# Staphylococcus aureus Uncharacterized protein (SAOUHSC_00244) [Q2G1A1]

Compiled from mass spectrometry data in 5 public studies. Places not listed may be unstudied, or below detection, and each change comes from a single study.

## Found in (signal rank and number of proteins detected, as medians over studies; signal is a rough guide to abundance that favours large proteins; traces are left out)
• cultured cells: rank 890 of 1600 (4 studies, 700 to 990)

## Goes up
• A549 cell infection environment vs TSB medium [ciprofloxacin-sensitive Staphylococcus aureus (strain NCTC 8325 background)]: 2-fold (n=3)
• ciprofloxacin-resistant vs ciprofloxacin-sensitive strain, both in TSB medium [ciprofloxacin-resistant Staphylococcus aureus (strain NCTC 8325 background) vs ciprofloxacin-sensitive Staphylococcus aureus (strain NCTC 8325 background)]: 2.1-fold (n=3)
• monensin-resistant mutant 1 vs susceptible parent strain [Staphylococcus aureus USA300 JE2 strains grown in Mueller-Hinton broth]: 1.4-fold (n=2)

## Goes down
• monensin-resistant mutant 2 vs susceptible parent strain [Staphylococcus aureus USA300 JE2 strains grown in Mueller-Hinton broth]: 1.5-fold (n=2)
• monensin-resistant mutant 3 vs susceptible parent strain [Staphylococcus aureus USA300 JE2 strains grown in Mueller-Hinton broth]: 1.7-fold (n=2)
• monensin-resistant mutant 4 vs susceptible parent strain [Staphylococcus aureus USA300 JE2 strains grown in Mueller-Hinton broth]: 1.4-fold (n=2)